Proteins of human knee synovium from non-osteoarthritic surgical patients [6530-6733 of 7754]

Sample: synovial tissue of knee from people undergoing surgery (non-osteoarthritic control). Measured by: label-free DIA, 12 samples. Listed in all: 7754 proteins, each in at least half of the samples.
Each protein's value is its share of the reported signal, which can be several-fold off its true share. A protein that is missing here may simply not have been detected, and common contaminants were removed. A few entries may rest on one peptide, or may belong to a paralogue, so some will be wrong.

| rank | gene | protein name | abundance (ppm) | detected in |
| --- | --- | --- | --- | --- |
| 6530 | RBMS1 | RNA-binding motif, single-stranded-interacting protein 1 | 4.2 | 12/12 |
| 6531 | SPRYD3 | SPRY domain-containing protein 3 | 4.2 | 11/12 |
| 6532 | UHRF2 | E3 ubiquitin-protein ligase UHRF2 | 4.2 | 11/12 |
| 6533 | HMGN1 | Non-histone chromosomal protein HMG-14 | 4.2 | 7/12 |
| 6534 | GLMN | Glomulin | 4.2 | 11/12 |
| 6535 | PIGO | GPI ethanolamine phosphate transferase 3, catalytic subunit | 4.2 | 12/12 |
| 6536 | FLCN | Folliculin | 4.2 | 12/12 |
| 6537 | WDR7 | WD repeat-containing protein 7 | 4.2 | 12/12 |
| 6538 | KIAA0408 | Uncharacterized protein KIAA0408 | 4.2 | 10/12 |
| 6539 | CHURC1 | Protein Churchill | 4.2 | 10/12 |
| 6540 | PGPEP1 | Pyroglutamyl-peptidase 1 | 4.2 | 12/12 |
| 6541 | IVNS1ABP | Influenza virus NS1A-binding protein | 4.2 | 12/12 |
| 6542 | IREB2 | Iron-responsive element-binding protein 2 | 4.2 | 11/12 |
| 6543 | CDC37L1 | Hsp90 co-chaperone Cdc37-like 1 | 4.2 | 10/12 |
| 6544 | ADGRL4 | Adhesion G protein-coupled receptor L4 | 4.2 | 11/12 |
| 6545 | SLC25A51 | Mitochondrial nicotinamide adenine dinucleotide transporter SLC25A51 | 4.2 | 12/12 |
| 6546 | RFX2 | DNA-binding protein RFX2 | 4.2 | 9/12 |
| 6547 | CSGALNACT2 | Chondroitin sulfate N-acetylgalactosaminyltransferase 2 | 4.1 | 11/12 |
| 6548 | LRRC1 | Leucine-rich repeat-containing protein 1 | 4.1 | 12/12 |
| 6549 | SELENOS | Selenoprotein S | 4.1 | 12/12 |
| 6550 | DLC1 | Rho GTPase-activating protein 7 | 4.1 | 12/12 |
| 6551 | TXLNG | Gamma-taxilin | 4.1 | 11/12 |
| 6552 | KRIT1 | Krev interaction trapped protein 1 | 4.1 | 11/12 |
| 6553 | JMJD6 | Bifunctional arginine demethylase and lysyl-hydroxylase JMJD6 | 4.1 | 11/12 |
| 6554 | SLC18B1 | MFS-type transporter SLC18B1 | 4.1 | 10/12 |
| 6555 | MSTO1 | Protein misato homolog 1 | 4.1 | 12/12 |
| 6556 | KEAP1 | Kelch-like ECH-associated protein 1 | 4.1 | 11/12 |
| 6557 | IRF9 | Interferon regulatory factor 9 | 4.1 | 12/12 |
| 6558 | POLR3C | DNA-directed RNA polymerase III subunit RPC3 | 4.1 | 11/12 |
| 6559 | SECISBP2L | Selenocysteine insertion sequence-binding protein 2-like | 4.1 | 11/12 |
| 6560 | CHMP7 | Charged multivesicular body protein 7 | 4.1 | 12/12 |
| 6561 | TMEM254 | Transmembrane protein 254 | 4.1 | 9/12 |
| 6562 | SCAI | Protein SCAI | 4.1 | 11/12 |
| 6563 | XIAP | E3 ubiquitin-protein ligase XIAP | 4.1 | 12/12 |
| 6564 | TRIM65 | E3 ubiquitin-protein ligase TRIM65 | 4.1 | 12/12 |
| 6565 | PDGFD | Platelet-derived growth factor D | 4.1 | 9/12 |
| 6566 | INTS14 | Integrator complex subunit 14 | 4.1 | 12/12 |
| 6567 | RB1CC1 | RB1-inducible coiled-coil protein 1 | 4.1 | 12/12 |
| 6568 | CNNM3 | Metal transporter CNNM3 | 4.1 | 12/12 |
| 6569 | TPST2 | Protein-tyrosine sulfotransferase 2 | 4.1 | 12/12 |
| 6570 | WDR47 | WD repeat-containing protein 47 | 4.1 | 12/12 |
| 6571 | MED1 | Mediator of RNA polymerase II transcription subunit 1 | 4.1 | 12/12 |
| 6572 | PTPRD | Receptor-type tyrosine-protein phosphatase delta | 4.1 | 11/12 |
| 6573 | PTPRJ | Receptor-type tyrosine-protein phosphatase eta | 4.1 | 12/12 |
| 6574 | PGAP1 | GPI inositol-deacylase | 4.1 | 12/12 |
| 6575 | GGACT | Gamma-glutamylaminecyclotransferase | 4.1 | 11/12 |
| 6576 | TEAD1 | Transcriptional enhancer factor TEF-1 | 4.1 | 12/12 |
| 6577 | POLR1B | DNA-directed RNA polymerase I subunit RPA2 | 4 | 12/12 |
| 6578 | PBX1 | Pre-B-cell leukemia transcription factor 1 | 4 | 12/12 |
| 6579 | SPG7 | Mitochondrial inner membrane m-AAA protease component paraplegin | 4 | 12/12 |
| 6580 | ERO1B | ERO1-like protein beta | 4 | 11/12 |
| 6581 | SLIT2 | Slit homolog 2 protein | 4 | 9/12 |
| 6582 | RNF214 | RING finger protein 214 | 4 | 12/12 |
| 6583 | IQSEC2 | IQ motif and SEC7 domain-containing protein 2 | 4 | 11/12 |
| 6584 | ZSCAN18 | Zinc finger and SCAN domain-containing protein 18 | 4 | 6/12 |
| 6585 | DENND4B | DENN domain-containing protein 4B | 4 | 12/12 |
| 6586 | MED30 | Mediator of RNA polymerase II transcription subunit 30 | 4 | 8/12 |
| 6587 | CASKIN2 | Caskin-2 | 4 | 12/12 |
| 6588 | TCF25 | Ribosome quality control complex subunit TCF25 | 4 | 12/12 |
| 6589 | CLK3 | Dual specificity protein kinase CLK3 | 4 | 6/12 |
| 6590 | LRRC14 | Leucine-rich repeat-containing protein 14 | 4 | 12/12 |
| 6591 | EIF4E3 | Eukaryotic translation initiation factor 4E type 3 | 4 | 12/12 |
| 6592 | IFT172 | Intraflagellar transport protein 172 homolog | 4 | 11/12 |
| 6593 | ABCA9 | ATP-binding cassette sub-family A member 9 | 4 | 8/12 |
| 6594 | HECA | Headcase protein homolog | 4 | 12/12 |
| 6595 | PRRC2A | Protein PRRC2A | 4 | 12/12 |
| 6596 | KIDINS220 | Kinase D-interacting substrate of 220 kDa | 4 | 12/12 |
| 6597 | ZNF384 | Zinc finger protein 384 | 4 | 12/12 |
| 6598 | MRPL33 | Large ribosomal subunit protein bL33m | 3.9 | 11/12 |
| 6599 | ATP7A | Copper-transporting ATPase 1 | 3.9 | 12/12 |
| 6600 | ORC4 | Origin recognition complex subunit 4 | 3.9 | 12/12 |
| 6601 | STARD13 | StAR-related lipid transfer protein 13 | 3.9 | 12/12 |
| 6602 | PPP4R3B | Serine/threonine-protein phosphatase 4 regulatory subunit 3B | 3.9 | 9/12 |
| 6603 | PEX14 | Peroxisomal membrane protein PEX14 | 3.9 | 12/12 |
| 6604 | TXNDC15 | Thioredoxin domain-containing protein 15 | 3.9 | 12/12 |
| 6605 | ZNF346 | Zinc finger protein 346 | 3.9 | 10/12 |
| 6606 | BANP | Protein BANP | 3.9 | 7/12 |
| 6607 | BDKRB2 | B2 bradykinin receptor | 3.9 | 7/12 |
| 6608 | CYFIP2 | Cytoplasmic FMR1-interacting protein 2 | 3.9 | 12/12 |
| 6609 | SP110 | Sp110 nuclear body protein | 3.9 | 8/12 |
| 6610 | SLC26A2 | Sulfate transporter | 3.9 | 10/12 |
| 6611 | CFAP298 | Cilia- and flagella-associated protein 298 | 3.9 | 8/12 |
| 6612 | UBTD1 | Ubiquitin domain-containing protein 1 | 3.9 | 12/12 |
| 6613 | PRXL2C | Peroxiredoxin-like 2C | 3.9 | 11/12 |
| 6614 | PCDHGA9 | Protocadherin gamma-A9 | 3.9 | 10/12 |
| 6615 | HACD4 | Very-long-chain (3R)-3-hydroxyacyl-CoA dehydratase 4 | 3.9 | 11/12 |
| 6616 | FBLL1 | RNA 2'-O-methyltransferase FBLL1 | 3.9 | 7/12 |
| 6617 | SMARCC1 | SWI/SNF complex subunit SMARCC1 | 3.9 | 11/12 |
| 6618 | POLB | DNA polymerase beta | 3.9 | 11/12 |
| 6619 | GPN3 | GPN-loop GTPase 3 | 3.9 | 9/12 |
| 6620 | GBP4 | Guanylate-binding protein 4 | 3.9 | 12/12 |
| 6621 | RGCC | Regulator of cell cycle RGCC | 3.9 | 6/12 |
| 6622 | ABCC6 | ATP-binding cassette sub-family C member 6 | 3.9 | 6/12 |
| 6623 | ANKRD13D | Ankyrin repeat domain-containing protein 13D | 3.9 | 11/12 |
| 6624 | CIAO3 | Cytosolic iron-sulfur assembly component 3 | 3.9 | 12/12 |
| 6625 | TUT7 | Terminal uridylyltransferase 7 | 3.9 | 12/12 |
| 6626 | UST | Uronyl 2-sulfotransferase | 3.8 | 11/12 |
| 6627 | ZNF592 | Zinc finger protein 592 | 3.8 | 8/12 |
| 6628 | WRAP53 | Telomerase Cajal body protein 1 | 3.8 | 6/12 |
| 6629 | BRPF1 | Peregrin | 3.8 | 10/12 |
| 6630 | MED12 | Mediator of RNA polymerase II transcription subunit 12 | 3.8 | 12/12 |
| 6631 | PEX11G | Peroxisomal membrane protein 11C | 3.8 | 7/12 |
| 6632 | EVA1B | Protein eva-1 homolog B | 3.8 | 8/12 |
| 6633 | UBL3 | Ubiquitin-like protein 3 | 3.8 | 12/12 |
| 6634 | SLC29A3 | Equilibrative nucleoside transporter 3 | 3.8 | 11/12 |
| 6635 | COG4 | Conserved oligomeric Golgi complex subunit 4 | 3.8 | 12/12 |
| 6636 | STXBP5 | Syntaxin-binding protein 5 | 3.8 | 12/12 |
| 6637 | RBM26 | RNA-binding protein 26 | 3.8 | 12/12 |
| 6638 | DENND11 | DENN domain-containing protein 11 | 3.8 | 9/12 |
| 6639 | MED24 | Mediator of RNA polymerase II transcription subunit 24 | 3.8 | 12/12 |
| 6640 | ABCC4 | ATP-binding cassette sub-family C member 4 | 3.8 | 12/12 |
| 6641 | ARID4B | AT-rich interactive domain-containing protein 4B | 3.8 | 9/12 |
| 6642 | SRCAP | Helicase SRCAP | 3.8 | 12/12 |
| 6643 | FBLIM1 | Filamin-binding LIM protein 1 | 3.8 | 9/12 |
| 6644 | SMC6 | Structural maintenance of chromosomes protein 6 | 3.8 | 12/12 |
| 6645 | USP40 | Ubiquitin carboxyl-terminal hydrolase 40 | 3.8 | 12/12 |
| 6646 | SPP1 | Osteopontin | 3.8 | 7/12 |
| 6647 | RICTOR | Rapamycin-insensitive companion of mTOR | 3.8 | 12/12 |
| 6648 | SHARPIN | Sharpin | 3.8 | 10/12 |
| 6649 | PDE3A | cGMP-inhibited 3',5'-cyclic phosphodiesterase 3A | 3.8 | 10/12 |
| 6650 | STK11IP | Serine/threonine-protein kinase 11-interacting protein | 3.8 | 12/12 |
| 6651 | LILRB2 | Leukocyte immunoglobulin-like receptor subfamily B member 2 | 3.8 | 12/12 |
| 6652 | YME1L1 | ATP-dependent zinc metalloprotease YME1L1 | 3.8 | 12/12 |
| 6653 | NR2C2 | Nuclear receptor subfamily 2 group C member 2 | 3.8 | 12/12 |
| 6654 | IFT74 | Intraflagellar transport protein 74 homolog | 3.8 | 10/12 |
| 6655 | NOL6 | Nucleolar protein 6 | 3.8 | 12/12 |
| 6656 | ZHX2 | Zinc fingers and homeoboxes protein 2 | 3.8 | 12/12 |
| 6657 | DPH2 | 2-(3-amino-3-carboxypropyl)histidine synthase subunit 2 | 3.8 | 9/12 |
| 6658 | CRYBG1 | Beta/gamma crystallin domain-containing protein 1 | 3.7 | 12/12 |
| 6659 | IFT80 | Intraflagellar transport protein 80 homolog | 3.7 | 10/12 |
| 6660 | SLC25A15 | Mitochondrial ornithine transporter 1 | 3.7 | 12/12 |
| 6661 | PLIN2 | Perilipin-2 | 3.7 | 12/12 |
| 6662 | TRMT61B | tRNA (adenine(58)-N(1))-methyltransferase, mitochondrial | 3.7 | 9/12 |
| 6663 | INTS6 | Integrator complex subunit 6 | 3.7 | 11/12 |
| 6664 | STARD3 | StAR-related lipid transfer protein 3 | 3.7 | 12/12 |
| 6665 | NR1H2 | Oxysterols receptor LXR-beta | 3.7 | 8/12 |
| 6666 | FASTKD5 | FAST kinase domain-containing protein 5, mitochondrial | 3.7 | 10/12 |
| 6667 | GRK3 | G protein-coupled receptor kinase 3 | 3.7 | 7/12 |
| 6668 | LRCH3 | DISP complex protein LRCH3 | 3.7 | 12/12 |
| 6669 | WDR74 | WD repeat-containing protein 74 | 3.7 | 6/12 |
| 6670 | JPH2 | Junctophilin-2 | 3.7 | 6/12 |
| 6671 | ARHGAP27 | Rho GTPase-activating protein 27 | 3.7 | 11/12 |
| 6672 | CLP1 | Polyribonucleotide 5'-hydroxyl-kinase Clp1 | 3.7 | 11/12 |
| 6673 | NIP7 | 60S ribosome subunit biogenesis protein NIP7 homolog | 3.7 | 10/12 |
| 6674 | FAM171A1 | Protein FAM171A1 | 3.7 | 10/12 |
| 6675 | PRPF39 | Pre-mRNA-processing factor 39 | 3.7 | 12/12 |
| 6676 | TELO2 | Telomere length regulation protein TEL2 homolog | 3.7 | 12/12 |
| 6677 | NRDE2 | Nuclear exosome regulator NRDE2 | 3.7 | 10/12 |
| 6678 | CNOT10 | CCR4-NOT transcription complex subunit 10 | 3.7 | 12/12 |
| 6679 | ZBTB4 | Zinc finger and BTB domain-containing protein 4 | 3.7 | 12/12 |
| 6680 | VAMP4 | Vesicle-associated membrane protein 4 | 3.7 | 8/12 |
| 6681 | INTS5 | Integrator complex subunit 5 | 3.7 | 12/12 |
| 6682 | ROGDI | Protein rogdi homolog | 3.7 | 12/12 |
| 6683 | HECW2 | E3 ubiquitin-protein ligase HECW2 | 3.7 | 12/12 |
| 6684 | TSC22D1 | TSC22 domain family protein 1 | 3.7 | 8/12 |
| 6685 | MRPL27 | Large ribosomal subunit protein bL27m | 3.7 | 10/12 |
| 6686 | TBX15 | T-box transcription factor TBX15 | 3.7 | 12/12 |
| 6687 | NF1 | Neurofibromin | 3.6 | 12/12 |
| 6688 | ADCY3 | Adenylate cyclase type 3 | 3.6 | 11/12 |
| 6689 | RBM15 | RNA-binding protein 15 | 3.6 | 12/12 |
| 6690 | B4GALT7 | Beta-1,4-galactosyltransferase 7 | 3.6 | 12/12 |
| 6691 | MED22 | Mediator of RNA polymerase II transcription subunit 22 | 3.6 | 7/12 |
| 6692 | ORC2 | Origin recognition complex subunit 2 | 3.6 | 10/12 |
| 6693 | MRM3 | rRNA methyltransferase 3, mitochondrial | 3.6 | 9/12 |
| 6694 | KLHDC2 | Kelch domain-containing protein 2 | 3.6 | 7/12 |
| 6695 | ZFY/ZFX | Zinc finger Y-chromosomal protein | 3.6 | 9/12 |
| 6696 | TRIM13 | E3 ubiquitin-protein ligase TRIM13 | 3.6 | 9/12 |
| 6697 | BLTP3B | Bridge-like lipid transfer protein family member 3B | 3.6 | 12/12 |
| 6698 | POMT2 | Protein O-mannosyl-transferase 2 | 3.6 | 6/12 |
| 6699 | CCM2 | Cerebral cavernous malformations 2 protein | 3.6 | 12/12 |
| 6700 | ANKRD40 | Ankyrin repeat domain-containing protein 40 | 3.6 | 6/12 |
| 6701 | PLEKHG5 | Pleckstrin homology domain-containing family G member 5 | 3.6 | 10/12 |
| 6702 | ATP6AP2 | Renin receptor | 3.6 | 11/12 |
| 6703 | BGLAP | Osteocalcin | 3.6 | 7/12 |
| 6704 | ZNRF2 | E3 ubiquitin-protein ligase ZNRF2 | 3.6 | 11/12 |
| 6705 | ADCY9 | Adenylate cyclase type 9 | 3.6 | 12/12 |
| 6706 | AGPAT5 | 1-acyl-sn-glycerol-3-phosphate acyltransferase epsilon | 3.6 | 11/12 |
| 6707 | CLMP | CXADR-like membrane protein | 3.6 | 10/12 |
| 6708 | FCSK | L-fucose kinase | 3.6 | 12/12 |
| 6709 | CHD8 | Chromodomain-helicase-DNA-binding protein 8 | 3.6 | 11/12 |
| 6710 | SETD1B | Histone-lysine N-methyltransferase SETD1B | 3.6 | 7/12 |
| 6711 | RGL1 | Ral guanine nucleotide dissociation stimulator-like 1 | 3.6 | 11/12 |
| 6712 | TTI2 | TELO2-interacting protein 2 | 3.6 | 10/12 |
| 6713 | TBC1D1 | TBC1 domain family member 1 | 3.6 | 12/12 |
| 6714 | IL17RA | Interleukin-17 receptor A | 3.6 | 8/12 |
| 6715 | PLCXD3 | PI-PLC X domain-containing protein 3 | 3.6 | 7/12 |
| 6716 | GDPD5 | Glycerophosphodiester phosphodiesterase domain-containing protein 5 | 3.6 | 10/12 |
| 6717 | SUFU | Suppressor of fused homolog | 3.6 | 12/12 |
| 6718 | PGAP2 | Acyltransferase PGAP2 | 3.6 | 7/12 |
| 6719 | CSNK1G3 | Casein kinase I isoform gamma-3 | 3.6 | 12/12 |
| 6720 | PLCB4 | 1-phosphatidylinositol 4,5-bisphosphate phosphodiesterase beta-4 | 3.5 | 10/12 |
| 6721 | PLEKHA5 | Pleckstrin homology domain-containing family A member 5 | 3.5 | 12/12 |
| 6722 | CACUL1 | CDK2-associated and cullin domain-containing protein 1 | 3.5 | 11/12 |
| 6723 | VANGL1 | Vang-like protein 1 | 3.5 | 12/12 |
| 6724 | ZNF143 | Zinc finger protein 143 | 3.5 | 12/12 |
| 6725 | HBQ1 | Hemoglobin subunit theta-1 | 3.5 | 7/12 |
| 6726 | BTN2A1 | Butyrophilin subfamily 2 member A1 | 3.5 | 12/12 |
| 6727 | SPG11 | Spatacsin | 3.5 | 12/12 |
| 6728 | EFS | Embryonal Fyn-associated substrate | 3.5 | 10/12 |
| 6729 | RNASEH2C | Ribonuclease H2 subunit C | 3.5 | 11/12 |
| 6730 | HMGCS1 | Hydroxymethylglutaryl-CoA synthase, cytoplasmic | 3.5 | 11/12 |
| 6731 | RSL24D1 | Probable ribosome biogenesis protein RLP24 | 3.5 | 8/12 |
| 6732 | MIEN1 | Migration and invasion enhancer 1 | 3.5 | 8/12 |
| 6733 | DDX52 | Probable ATP-dependent RNA helicase DDX52 | 3.5 | 11/12 |